# PE 40:5

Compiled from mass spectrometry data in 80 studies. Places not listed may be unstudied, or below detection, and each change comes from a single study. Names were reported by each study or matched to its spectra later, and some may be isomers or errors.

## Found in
- blood plasma (Homo sapiens)	11 studies
- liver (Mus musculus)	8 studies
- kidney (Mus musculus)	3 studies
- skeletal muscle (Mus musculus)	3 studies
- retina (Mus musculus)	3 studies
- sciatic nerve (Mus musculus)	3 studies
- blood plasma (Mus musculus)	3 studies
- heart (Mus musculus)	3 studies
- blood plasma (Rattus norvegicus)	3 studies
- blood serum (Homo sapiens)	2 studies
- Huh-7 Lok cells (Homo sapiens)	2 studies
- brain (Mus musculus)	2 studies
- cerebral cortex (Mus musculus)	2 studies
- blood serum (Mus musculus)	2 studies
- lung airways (Mus musculus)	2 studies
- right ventricle (Ovis aries)	2 studies
- eggs (Aedes albopictus)	1 study
- blood plasma (Canis lupus familiaris)	1 study
- larva (Danio rerio)	1 study
- white adipose tissue (Homo sapiens)	1 study
- Huh7 cells (Homo sapiens)	1 study
- GSC 8-11 cells (Homo sapiens)	1 study
- pancreatic cyst fluid (Homo sapiens)	1 study
- skeletal muscle (Homo sapiens)	1 study
- muscle (Homo sapiens)	1 study
- liver (Homo sapiens)	1 study
- BT-549 cells (Homo sapiens)	1 study
- subcutaneous adipose tissue (Homo sapiens)	1 study
- visceral adipose tissue (Homo sapiens)	1 study
- prostate (Homo sapiens)	1 study
- 22Rv1 cells (Homo sapiens)	1 study
- BE(1)N cells (Homo sapiens)	1 study
- BE(2) cells (Homo sapiens)	1 study
- CHLA-122 cells (Homo sapiens)	1 study
- CHLA-136 cells (Homo sapiens)	1 study
- CHLA-15 cells (Homo sapiens)	1 study
- CHLA-20 cells (Homo sapiens)	1 study
- COG-N-144 cells (Homo sapiens)	1 study
- COG-N-145 cells (Homo sapiens)	1 study
- hepatocytes (Homo sapiens)	1 study
- umbilical cord blood plasma (Homo sapiens)	1 study
- cord blood plasma (Homo sapiens)	1 study
- HOG cells (Homo sapiens)	1 study
- brain organoids (Homo sapiens)	1 study
- HEK293T cells (Homo sapiens)	1 study
- neutrophils (Homo sapiens)	1 study
- frontal cortex (Homo sapiens)	1 study
- RCC4 cells (Homo sapiens)	1 study
- A549 cells (Homo sapiens)	1 study
- C2C12 cells (Mus musculus)	1 study
- adrenal gland (Mus musculus)	1 study
- brown adipose tissue (Mus musculus)	1 study
- ear skin (Mus musculus)	1 study
- eye (Mus musculus)	1 study
- small intestine (Mus musculus)	1 study
- testis (Mus musculus)	1 study
- white adipose tissue (Mus musculus)	1 study
- dorsal root ganglion (Mus musculus)	1 study
- epididymal adipose tissue (Mus musculus)	1 study
- RAW264.7 cells (Mus musculus)	1 study
- entorhinal cortex (Mus musculus)	1 study
- primary visual cortex (Mus musculus)	1 study
- cortical neurons (Mus musculus)	1 study
- activated B cells (Mus musculus)	1 study
- CH12 cells (Mus musculus)	1 study
- spinal cord (Mus musculus)	1 study
- mPDAC1 cells (Mus musculus)	1 study
- pancreatic cancer cells (Mus musculus)	1 study
- embryonic cerebral cortex (Mus musculus)	1 study
- supraspinatus muscle (Rattus norvegicus)	1 study
- distal colon (Rattus norvegicus)	1 study
- colon (Rattus norvegicus)	1 study
- intestinal neoplasm (Rattus norvegicus)	1 study
- blood serum (Rattus norvegicus)	1 study
- hippocampus (Rattus norvegicus)	1 study
- gastrocnemius muscle (Rattus norvegicus)	1 study
- heart (Rattus norvegicus)	1 study
- kidney (Rattus norvegicus)	1 study
- lung (Rattus norvegicus)	1 study
- liver (Rattus norvegicus)	1 study
- adult female worms (Schistosoma mansoni)	1 study
- cultured cells (Trypanosoma brucei brucei)	1 study

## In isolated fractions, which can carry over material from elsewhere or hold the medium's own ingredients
- corpus luteum, lipid droplets (Bos taurus)	1 study
- frontal cortex, extracellular vesicles (Homo sapiens)	1 study
- RAW264.7 cells, dense microsomes (Mus musculus)	1 study
- RAW264.7 cells, mitochondria (Mus musculus)	1 study
- RAW264.7 cells, nucleus (Mus musculus)	1 study
- RAW264.7 cells, plasma membrane (Mus musculus)	1 study
- skeletal muscle, mitochondria (Mus musculus)	1 study
- gastrocnemius muscle, mitochondria (Rattus norvegicus)	1 study

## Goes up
- pansteatitis vs healthy, in males — adipose tissue of wild-caught male Mozambique tilapia from Loskop Dam — 2.5× (n=9)
- ascorbate vs no ascorbate (24 h) — unpaired adult female Schistosoma mansoni worms cultured in vitro — 1.7× (n=5)
- db/db diabetic vs db/m control — blood plasma of mice — 2× (n=5)
- delivery vs first trimester — maternal blood plasma from pregnant women — 1.7× (n=56)
- delivery vs first trimester — plasma of pregnant women — 1.5× (n=44)
- lauric acid-rich diet vs normal chow, both with vehicle — plasma of female mice with experimental autoimmune encephalomyelitis — 5× (n=9)
- high-fat diet vs low-fat control diet, before meal — blood plasma of rats fed a high-fat diet vs blood plasma of rats fed a low-fat control diet — 2.2× (n=10)
- Fads2 knockout vs wild type — brain of 8-10 week old male C57BL/6J mice — 1.6× (n=3)
- Sob-AM2 chow vs control chow in Cre-positive mice, 18 weeks after tamoxifen — brain of Plp1-iCKO-Myrf mice — 7.2× (n=8)
- Fads2 knockout vs wild type — ear skin of 8-10 week old male C57BL/6J mice — 2× (n=3)
- lipid-depleted vs lipid-replete serum, in RPMI — KrasG12D; Trp53-null mouse pancreatic ductal adenocarcinoma cells (mPDAC1) cultured in RPMI-1640 — 2.5× (n=3)

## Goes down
- cirrhosis vs normal liver histology — blood plasma from adult patients undergoing surgery — 1.7× (n=20)
- Cre-positive (Myrf loss) vs Cre-negative, 12 weeks after tamoxifen — brain of Plp1-iCKO-Myrf mice — 1.8× (n=5)
- Cre-positive (Myrf loss) vs Cre-negative, 18 weeks after tamoxifen — brain of Plp1-iCKO-Myrf mice — 4.3× (n=6)
- CHCHD10 S55L mutant vs wild type, both on control diet — heart of 75-day-old mice — 1.6× (n=8)
- IDH1 R132H vs empty vector, both with DMSO — human HOG oligodendroglioma cells expressing IDH1 R132H vs human HOG oligodendroglioma cells expressing empty vector — 1.6× (n=8)
- aged (112 weeks) vs young (8 weeks) — femoral muscle of male C57BL/6J mice — 1.7× (n=5)
- Cre-positive (Myrf loss) vs Cre-negative, 12 weeks after tamoxifen — spinal cord of Plp1-iCKO-Myrf mice — 9.2× (n=5)
- Cre-positive (Myrf loss) vs Cre-negative, 18 weeks after tamoxifen — spinal cord of Plp1-iCKO-Myrf mice — 5.2× (n=8)
- Cre-positive (Myrf loss) vs Cre-negative, 24 weeks after tamoxifen — spinal cord of Plp1-iCKO-Myrf mice — 4.2× (n=3)
- 30 days after rotator cuff tear vs before tear — left supraspinatus muscle of rats — 1.9× (n=5)
- 10 days after rotator cuff tear vs before tear — left supraspinatus muscle of rats — 2.1× (n=5)
- Fads2 knockout vs wild type — testis of 8-10 week old male C57BL/6J mice — 2.4× (n=3)
- 8 weeks of endurance training vs sedentary control — white adipose tissue of adult male F344 rats — 1.9× (n=5)

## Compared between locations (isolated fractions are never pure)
- cord blood vs first trimester maternal plasma — Homo sapiens — 1.5× lower (n=44)